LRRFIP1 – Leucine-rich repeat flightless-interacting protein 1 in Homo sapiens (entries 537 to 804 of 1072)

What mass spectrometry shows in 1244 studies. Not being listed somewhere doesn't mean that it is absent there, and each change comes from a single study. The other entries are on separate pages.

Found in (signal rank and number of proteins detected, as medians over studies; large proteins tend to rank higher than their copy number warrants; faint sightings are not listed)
* LPS141 cells [no. 2200 of 6600 (1 study)]
* jejunal mucosa [no. 2100 of 6400 (1 study)]
* Hs 578T cells [no. 2000 of 5600 (2 studies, 1200 to 2800)]
* liver endothelial cells [no. 2500 of 8400 (1 study)]
* DU145 cells [no. 2100 of 6200 (2 studies, 1500 to 2700)]
* skeletal muscle fibers [no. 1300 of 2400 (1 study)]
* lung microvascular endothelial cells [no. 1800 of 4600 (1 study)]
* naive pluripotent stem cells [no. 1800 of 4300 (1 study)]
* prostate [no. 1800 of 4700 (2 studies, 1600 to 2100)]
* liver metastasis [no. 2300 of 7000 (1 study)]
* iPSC-derived neuronal cells [no. 2400 of 7600 (1 study)]
* H460 cells [no. 1900 of 4800 (2 studies, 440 to 3300)]
* germinal vesicle oocytes [no. 2100 of 6000 (1 study)]
* anterior lens capsule [no. 2000 of 5500 (1 study)]
* epidermis of skin equivalent [no. 1700 of 3700 (1 study)]
* prostate cancer organoids [no. 2300 of 7100 (1 study)]
* epithelium overlying fibroblastic foci [no. 1400 of 2500 (1 study)]
* OMM2.5 cells [no. 1600 of 3400 (1 study)]
* MO3.13 cells [no. 1400 of 2400 (2 studies, 870 to 1900)]
* hepatocyte-like cells [no. 1600 of 3300 (1 study)]
* tear fluid [no. 1500 of 3100 (4 studies, 1000 to 1700)]
* cerebral organoids [no. 2200 of 6500 (6 studies, 1600 to 4300)]
* HEK293 cells [no. 2200 of 6100 (43 studies, middle half 1600 to 2700)]
* adipose-derived stem cells [no. 1600 of 3100 (1 study)]
* SW1710 cells [no. 1400 of 2500 (1 study)]
* urine [no. 1400 of 2300 (1 study)]
* perirhinal cortex [no. 2000 of 4900 (1 study)]
* limbal epithelial stem cells [no. 1800 of 4100 (1 study)]
* lung endothelial cells [no. 2600 of 8500 (1 study)]
* fibroblasts (Homo sapiens with Human betaherpesvirus 5) [no. 2400 of 6900 (1 study)]
* lentoid bodies [no. 2700 of 8700 (1 study)]
* Caco-2 cells (Homo sapiens with Severe acute respiratory syndrome coronavirus 2) [no. 2100 of 5200 (3 studies, 950 to 2600)]
* SW1463 cells [no. 2700 of 8600 (1 study)]
* stem cell-derived islets [no. 2000 of 4700 (1 study)]
* gingival fibroblasts (Homo sapiens with Human alphaherpesvirus 1) [no. 2100 of 5200 (1 study)]
* coronary artery endothelial cells [no. 1800 of 3900 (4 studies, 1200 to 2000)]
* blood outgrowth endothelial cells [no. 2700 of 8300 (1 study)]
* skin [no. 2000 of 4700 (5 studies, 960 to 2300)]
* myotubes [no. 1500 of 2500 (3 studies, 1000 to 1600)]
* SK-MEL-2 cells [no. 2400 of 6600 (1 study)]
* endometrium [no. 1900 of 4000 (1 study)]
* kidney endothelial cells [no. 2700 of 8500 (1 study)]
* JHOC-5 cells [no. 2400 of 6900 (2 studies, 1900 to 3000)]
* iPSC-derived neural cells [no. 2700 of 8300 (1 study)]
* breast [no. 2400 of 6600 (2 studies, 1600 to 3200)]
* N/TERT-1 keratinocytes [no. 2500 of 6900 (1 study)]
* amniotic fluid cells [no. 1500 of 2700 (1 study)]
* proximal tubular epithelial cells [no. 2400 of 6400 (1 study)]
* iPSC-derived neurons [no. 2400 of 6600 (3 studies, 2100 to 2500)]
* COR-L24 cells [no. 2800 of 8500 (1 study)]
* NCI-H1650 cells [no. 1700 of 3300 (1 study)]
* CHME3 cells [no. 1800 of 3800 (1 study)]
* KCNR cells [no. 2800 of 8700 (1 study)]
* brain endothelial cells [no. 2800 of 8500 (1 study)]
* cardiac organoids [no. 2200 of 5200 (2 studies, 1800 to 2600)]
* glioma stem cells [no. 2800 of 8500 (2 studies, 1900 to 3700)]
* colorectal adenoma [no. 2200 of 5200 (2 studies, 1700 to 2700)]
* HepG2 cells [no. 2400 of 6200 (19 studies, middle half 1500 to 3000)]
* thyroid gland [no. 2000 of 4100 (2 studies, 1300 to 2700)]
* diffuse intrinsic pontine glioma cells [no. 1900 of 3800 (1 study)]
* WI-38 cells [no. 1600 of 2500 (1 study)]
* liver [no. 2200 of 4800 (16 studies, middle half 1500 to 2900)]
* HSMM-C3 cells [no. 2000 of 4100 (1 study)]
* kidney [no. 1900 of 3600 (6 studies, 540 to 2900)]
* ChiPS4 cells [no. 1900 of 3900 (1 study)]
* craniopharyngioma [no. 1900 of 3600 (1 study)]
* pelvis [no. 2300 of 5400 (1 study)]
* ovarian carcinoma [no. 2100 of 4400 (1 study)]
* cardiac fibroblasts [no. 2000 of 3900 (1 study)]
* bone marrow stromal cells [no. 1700 of 2800 (2 studies, 1000 to 2300)]
* HEK293 Flp-In cells [no. 2900 of 8400 (1 study)]
* SCaBER cells [no. 2300 of 5400 (1 study)]
* RT-112 cells [no. 1600 of 2600 (2 studies, 1400 to 1800)]
* aortic valve [no. 2000 of 3800 (1 study)]
* epidermal keratinocytes [no. 1900 of 3400 (2 studies, 1600 to 2100)]
* skin organoid epidermis [no. 2700 of 7100 (1 study)]
* melanoma [no. 2700 of 7300 (3 studies, 1400 to 3000)]
* entorhinal cortex [no. 2200 of 4800 (1 study)]
* SU-DIPGXIII cells [no. 1600 of 2600 (1 study)]
* left ventricle [no. 2300 of 5000 (5 studies, 1500 to 3200)]
* pluripotent stem cells [no. 2400 of 5600 (1 study)]
* endothelial colony forming cells [no. 2900 of 8300 (1 study)]
* cardiac endothelial cells [no. 2900 of 8400 (1 study)]
* exocrine pancreas parenchyma [no. 1600 of 2500 (1 study)]
* Flp-In 293 cells [no. 2800 of 7700 (1 study)]
* hepatic progenitor cells [no. 1900 of 3400 (1 study)]
* dorsolateral prefrontal cortex [no. 1700 of 2800 (1 study)]
* NCI-H2030 cells [no. 2400 of 5600 (2 studies, 1600 to 3200)]
* myocardium [no. 2500 of 6000 (1 study)]
* imBMEP-A cells [no. 1900 of 3500 (1 study)]
* NCI-H292 cells [no. 2500 of 6000 (1 study)]
* iPSC-derived cardiomyocyte differentiation culture [no. 2200 of 4400 (1 study)]
* SH-SY5Y cells [no. 2900 of 7500 (12 studies, middle half 1700 to 3200)]
* neural progenitor cells [no. 2800 of 7300 (3 studies, 1400 to 3900)]
* NCI-H23 cells [no. 2500 of 5400 (2 studies, 1200 to 3700)]
* exocrine pancreas [no. 2600 of 5800 (2 studies, 1900 to 3200)]
* Mast97 cells [no. 3100 of 8700 (1 study)]
* interventricular septum [no. 2500 of 5400 (1 study)]
* visceral adipose tissue [no. 1700 of 2500 (1 study)]
* QH cells [no. 2000 of 3500 (1 study)]
* placenta barrier model [no. 2900 of 7000 (1 study)]
* cytotrophoblast progenitor cells [no. 1900 of 2900 (1 study)]
* hippocampus [no. 2200 of 4200 (3 studies, 1700 to 2300)]
* internal thoracic artery endothelial cells [no. 1900 of 3000 (1 study)]
* iPSC-derived astrocytes [no. 2900 of 6900 (3 studies, 2400 to 3700)]
* RH36 cells [no. 2300 of 4300 (1 study)]
* right atrium [no. 2600 of 5200 (2 studies, 2200 to 2900)]
* C-28/I2 cells [no. 2200 of 3800 (1 study)]
* ES-2 cells [no. 2500 of 4800 (1 study)]
* olfactory neuroepithelial cells [no. 1900 of 2900 (1 study)]
* SK-MEL-239 cells [no. 2400 of 4700 (1 study)]
* A673 cells [no. 2800 of 5900 (2 studies, 1600 to 4000)]
* astrocytes (Homo sapiens with Severe acute respiratory syndrome coronavirus 2) [no. 2700 of 5600 (1 study)]
* MAST109 cells [no. 3400 of 8700 (1 study)]
* T-REx-293 cells [no. 3000 of 7100 (2 studies, 2900 to 3200)]
* olfactory mucosa [no. 2100 of 3300 (1 study)]
* CaOV3 cells [no. 2600 of 5000 (1 study)]
* cancer-associated fibroblasts [no. 3000 of 6700 (2 studies, 1200 to 4700)]
* astrocytes (Homo sapiens with Human immunodeficiency virus 1 with Severe acute respiratory syndrome coronavirus 2) [no. 2800 of 5600 (1 study)]
* iPSC-derived cardiac cells [no. 3100 of 6800 (1 study)]
* MDA-MB-415 cells [no. 2400 of 4000 (1 study)]
* hESC-derived organoids [no. 3200 of 7200 (1 study)]
* SK-N-BE(2)-C cells [no. 2600 of 4700 (1 study)]
* astrocytes [no. 2800 of 5600 (1 study)]
* NBL-S cells [no. 2400 of 3900 (1 study)]
* pluripotent stem cell-derived neurons [no. 2400 of 4100 (1 study)]
* stratum corneum [no. 2300 of 3500 (1 study)]
* OV81.2 cells [no. 3300 of 7200 (1 study)]
* heart [no. 2600 of 4400 (3 studies, 1800 to 2800)]
* bile duct [no. 2600 of 4600 (1 study)]
* midbrain organoids [no. 3100 of 6300 (1 study)]
* paraganglioma [no. 2300 of 3500 (1 study)]
* skeletal muscle [no. 2400 of 3700 (4 studies, 1100 to 3300)]
* induced hepatocytes [no. 3000 of 5900 (1 study)]
* hippocampal graft (Homo sapiens with Mus musculus) [no. 3400 of 7600 (1 study)]
* A2780 cells [no. 3400 of 7300 (3 studies, 1100 to 3400)]
* WaGa cells (Homo sapiens with Merkel cell polyomavirus) [no. 2500 of 4000 (1 study)]
* C3A cells [no. 2400 of 3400 (1 study)]
* stem cell-derived cerebral organoids [no. 3000 of 5600 (1 study)]
* HEK293A cells [no. 2700 of 4400 (1 study)]
* left atrium [no. 3000 of 5300 (1 study)]
* neural stem cells [no. 3700 of 8400 (2 studies, 3500 to 4000)]
* KURAMOCHI cells [no. 2900 of 5100 (1 study)]
* skull bone marrow [no. 2700 of 4300 (1 study)]
* organotypic epidermis [no. 3300 of 6700 (1 study)]
* iPSC-derived midbrain progenitor cells [no. 3300 of 6700 (1 study)]
* cortical organoids [no. 3000 of 5400 (2 studies, 2200 to 3900)]
* medulloblastoma [no. 3500 of 7200 (1 study)]
* sperm [no. 3400 of 6800 (2 studies, 1200 to 5600)]
* induced neurons [no. 3700 of 8100 (2 studies, 3300 to 4200)]
* KYSE-270 cells [no. 3800 of 8300 (1 study)]
* kidney tubules [no. 3000 of 5000 (1 study)]
* NCI-H660 cells [no. 4100 of 9500 (1 study)]
* skin tumor [no. 3400 of 6500 (1 study)]
* MNT-1 cells [no. 3300 of 5800 (2 studies, 1900 to 4600)]
* HCC1937 cells [no. 2800 of 4100 (1 study)]
* VL-17A cells [no. 3400 of 6100 (1 study)]
* iPSC-derived midbrain dopaminergic neurons [no. 3600 of 6800 (2 studies, 2500 to 4600)]
* stem cell-derived cardiomyocyte aggregates [no. 2700 of 4000 (1 study)]
* OVSAHO cells [no. 3200 of 5000 (1 study)]
* soleus muscle [no. 3200 of 4700 (2 studies, 2300 to 4000)]
* adrenal gland [no. 3800 of 6900 (2 studies, 3400 to 4300)]
* substantia nigra [no. 3400 of 5200 (1 study)]
* Merkel cell carcinoma xenograft tumor (Homo sapiens with Mus musculus) [no. 4900 of 11000 (1 study)]
* cerebral cortex [no. 3500 of 5600 (3 studies, 3200 to 4700)]
* temporal cortex [no. 3500 of 5300 (1 study)]
* QBI-293 cells [no. 4000 of 7000 (1 study)]
* IMR-90 cells [no. 4200 of 7500 (1 study)]
* vertebra bone marrow [no. 3600 of 5400 (1 study)]
* trophectoderm-like cells [no. 4600 of 8600 (1 study)]
* telencephalic organoids [no. 3800 of 5900 (1 study)]
* pelvis bone marrow [no. 3700 of 5500 (1 study)]
* PEO1 cells [no. 4200 of 6300 (1 study)]
* D283 Med cells [no. 6200 of 9600 (1 study)]

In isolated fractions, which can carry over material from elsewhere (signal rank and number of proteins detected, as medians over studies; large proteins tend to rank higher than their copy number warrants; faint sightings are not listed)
* colorectal cancer cell lines, culture medium [no. 180 of 4100 (1 study)]
* fibroblasts, cytosol [no. 250 of 6100 (1 study)]
* fibroblasts, cytosol (Homo sapiens with Murine respirovirus) [no. 270 of 5900 (1 study)]
* kidney organoids, cell surface [no. 81 of 350 (1 study)]
* neutrophils, cytosol [no. 170 of 1500 (1 study)]
* endothelial cell-pericyte junctions, cell-cell junctions [no. 120 of 630 (1 study)]
* RPE1 cells, DNA-protein cross-links [no. 220 of 2200 (1 study)]
* lung cancer cell lines, culture medium [no. 300 of 4100 (1 study)]
* HBEC34-KT cells, culture medium [no. 340 of 5000 (1 study)]
* MDA-MB-231 cells, perchloric acid-soluble fraction [no. 110 of 540 (1 study)]
* cancer-associated fibroblasts, culture medium [no. 320 of 4100 (1 study)]
* pancreatic cancer cell lines, culture medium [no. 330 of 4100 (1 study)]
* pancreatic cancer cell lines, cell surface [no. 320 of 3600 (1 study)]
* bronchoalveolar lavage fluid, depleted of abundant proteins [no. 260 of 1700 (1 study)]
* HNSCC cell lines, culture medium [no. 420 of 3000 (1 study)]
* ASC52telo cells, extracellular vesicles [no. 490 of 3700 (1 study)]
* PANC-1 cells, culture medium [no. 440 of 2800 (1 study)]
* KG-1a cells, SMA-resistant membranes [no. 450 of 2700 (1 study)]
* U937 cells, culture medium [no. 460 of 2100 (1 study)]
* 3D bone model, culture medium [no. 490 of 2300 (1 study)]
* MDA-MB-231 cells, cytosol [no. 670 of 4200 (1 study)]
* A549 cells, culture medium [no. 390 of 1400 (1 study)]
* pancreatic ductal adenocarcinoma cells, secretome [no. 590 of 3100 (1 study)]
* MDA-MB-231 cells, membranes [no. 700 of 4300 (1 study)]
* MIA PaCa-2 cells, soluble fraction [no. 490 of 2000 (1 study)]
* BLaER1 cells, chromatin [no. 760 of 4800 (1 study)]
* glioblastoma cells, culture medium [no. 550 of 2400 (1 study)]
* MIA PaCa-2 cells, culture medium [no. 580 of 2600 (2 studies, 520 to 640)]
* keratinocytes, culture medium [no. 470 of 1600 (1 study)]
* BxPC-3 cells, culture medium [no. 610 of 2600 (1 study)]
* seminal plasma, extracellular vesicles [no. 580 of 2200 (1 study)]
* MCF-7 cells, extracellular vesicles [no. 550 of 2000 (1 study)]
* KM12L4a cells, culture medium [no. 650 of 2700 (1 study)]
* HCT116 cells, cytoplasm [no. 700 of 3000 (2 studies, 520 to 880)]
* LS1034 cells, culture medium [no. 1000 of 5700 (1 study)]
* Jurkat cells, extracellular vesicles [no. 930 of 4600 (1 study)]
* HEK293T cells, microsomes [no. 1100 of 6400 (1 study)]
* K562 cells, NP-40-soluble fraction [no. 1100 of 5400 (1 study)]
* MDA-MB-468 cells, culture medium [no. 730 of 2400 (1 study)]
* iPSC-derived cardiac fibroblast matrix, decellularized extracellular matrix [no. 1200 of 5700 (1 study)]
* Huh7 cells, cytoplasm [no. 1300 of 5700 (1 study)]
* HEK293 cells, soluble fraction [no. 1100 of 4200 (1 study)]
* SW480 cells, culture medium [no. 1300 of 5100 (1 study)]

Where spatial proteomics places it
* cytosol, including cytoskeleton [HCC827 cells, NCI-H322 cells]

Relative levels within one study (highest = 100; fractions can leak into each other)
* kidney cancer cell lines 100, haematopoietic and lymphoid cancer cell lines 84, prostate cancer cell lines 68, stomach cancer cell lines 63, down to biliary tract cancer cell lines 37
* HCC1419 cells 100, CAL-51 cells 87, BT-20 cells 73, MDA-MB-157 cells 66, down to T47D cells 54
* MDA-MB-468 cells 100, MDA-MB-231 cells 77, MDA-MB-453 cells 74, HCC1937 cells 72, down to HCC2157 cells 33
* Kupffer cells 100, hepatic stellate cells 57, liver sinusoidal endothelial cells 33, hepatocytes 33
* foreskin fibroblasts 100, induced pluripotent stem cells 57, embryoid bodies 28
* HT-29 cells 100, RKO cells 57, induced pluripotent stem cells 48
* foreskin fibroblasts 100, embryonic stem cells 34, embryoid bodies 30
* foreskin fibroblasts 100, embryoid bodies 70, embryonic stem cells 52
* SUP-B15 cells cell surface 100, SEM cells cell surface 87, TOM-1 cells cell surface 80, KOPN-8 cells cell surface 64, down to EBV B lymphoblastoid cells cell surface 26
* OCI-AML2 cells 100, OCI-AML5 cells 72, SKM-1 cells 72, SD-1 cells 60, down to UT-7 cells 16
* TMD5 cells 100, SUP-B15 cells 94, MHH-CALL-2 cells 93, COG-LL-319h cells 87, down to RPMI-8402 cells 31
* TT cells 100, SU.86.86 cells 71, COR-L24 cells 20, KYSE-270 cells 9
* NUGC cells 100, MKN cells 59, HFE cells 44
* HUVEC 100, iPSC-derived endothelial cells 44, induced pluripotent stem cells 12
* CAL-33 cells 100, Jurkat cells 73, SK-N-AS cells 60, HEK293T cells 32
* RPE1 cells 100, HCT116 cells 85, U2OS cells 62, HEK293T cells 48
* SNU-387 cells 100, PH5CH hepatocytes 54, Hep3B cells 47, SNU-182 cells 43, down to HLE cells 23
* NCI-H1975 cells 100, SK-MEL-147 cells 98, MCF7 cells 93, Jurkat cells 87, down to NCI-H2030 cells 40
* SW1990 cells 100, HPAC cells 82, AsPC-1 cells 80, PANC-1 cells 76, down to MIA PaCa-2 cells 55
* SNU-387 cells 100, PH5CH-LTm cells 57, PH5CH cells 54, PH5CM-LTb1 cells 51, down to HLE cells 23
* PANC-1 cells 100, PANC-1 and stellate cell co-culture 94, pancreatic stellate cells 17
* PANC-1 cells 100, PANC-1 and stellate cell co-culture 85, pancreatic stellate cells 9
* IGROV1 cells 100, SK-OV-3 cells 56, CaOV3 cells 40, ES-2 cells 37, down to A2780 cells 10
* NOMO-1 cells 100, K562 cells 38, MOLM-16 cells 33
* MCF10A cells 100, MDA-MB-231 cells 100, BT-549 cells 42
* fractions of HEK293T cells: whole 100, microsomes 58, REEP5-positive ER membrane vesicles 53
* fractions of HEK293T cells: whole 100, microsomes 66, SEC61b-positive ER membrane vesicles 38

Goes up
* dBET6-resistant vs parental, in human A1847 ovarian cancer cells: 1.7-fold (n=4)
* thalidomide-degrader-resistant vs parental, in human A1847 ovarian cancer cells: 1.7-fold (n=4)
* term vs second trimester gestation, in extracellular vesicles isolated from human amniotic fluid: 3.3-fold (n=6)
* Crohn's disease affected area vs control, in ascending colon biopsies from pediatric patients: 1.5-fold (n=32)
* activated platelet-rich plasma vs platelet-poor plasma, in blood plasma fractions of elderly patients after depletion of abundant proteins: 6.9-fold (n=32)
* triple-negative breast tumor vs matched adjacent non-tumor tissue, in surgically resected breast tissue from patients with triple-negative breast cancer: 1.9-fold (n=9)
* SARS-CoV-2 infection (24 h) vs mock, in human Calu-3 cells: 1.6-fold (n=3)
* hESC-macrophage engraftment vs no macrophages, day 3, in engineered cardiac microtissues from human embryonic stem cell-derived cardiomyocytes and fibroblasts: 1.6-fold (n=7)
* 24 h after BCR stimulation vs before stimulation, in primary chronic lymphocytic leukemia B cells from peripheral blood of patients, cultured ex vivo: 1.5-fold (n=6)
* 48 h after BCR stimulation vs before stimulation, in primary chronic lymphocytic leukemia B cells from peripheral blood of patients, cultured ex vivo: 1.5-fold (n=6)
* 96 h after BCR stimulation vs before stimulation, in primary chronic lymphocytic leukemia B cells from peripheral blood of patients, cultured ex vivo: 1.7-fold (n=6)
* differentiated cells vs stem cells, in differentiated epithelial cells of human colon organoids grown in vitro vs stem cells of human colon organoids grown in vitro: 1.7-fold (n=3)
* Plasmax vs DMEM culture medium, in human CRL-1620 brain cancer cells: 1.7-fold (n=3)
* FBL knockdown vs scrambled control, 48 h, in cultured human cells: 1.4-fold (n=3)
* FBL knockdown vs scrambled control, 96 h, in cultured human cells: 1.8-fold (n=3)
* embryoid body differentiation vs undifferentiated stem cells, in embryoid bodies differentiated from human HS980 embryonic stem cells vs human HS980 embryonic stem cells: 1.3-fold (n=3)
* HNF4A DNA-binding domain deletion vs wild type, at day 9, in hepatic progenitor cells (day 9 of differentiation) derived from human embryonic stem cells: 1.5-fold (n=4)
* HNF4A DNA-binding domain deletion vs wild type, at day 16, in immature hepatocytes (day 16 of differentiation) derived from human embryonic stem cells: 1.7-fold (n=4)
* 25 µM mitragynine (24 h) vs DMSO vehicle, in human HT-29 colorectal adenocarcinoma cells: 1.8-fold (n=5)
* 50 µM mitragynine (24 h) vs DMSO vehicle, in human HT-29 colorectal adenocarcinoma cells: 1.6-fold (n=5)
* Crohn's disease vs healthy control, in intestinal biopsies (ileum or colon) from newly diagnosed, treatment-naive patients and healthy controls: 1.8-fold (n=67)
* iPSC-derived endothelial cells (day 21) vs undifferentiated iPSCs, in human iPSC-derived endothelial cells vs human induced pluripotent stem cells: 3.7-fold (n=3)
* day 4 of differentiation vs day 0 iPSCs, in human Ff-I01 iPSCs differentiated into hepatocyte-like cells in 2D culture: 1.8-fold (n=2)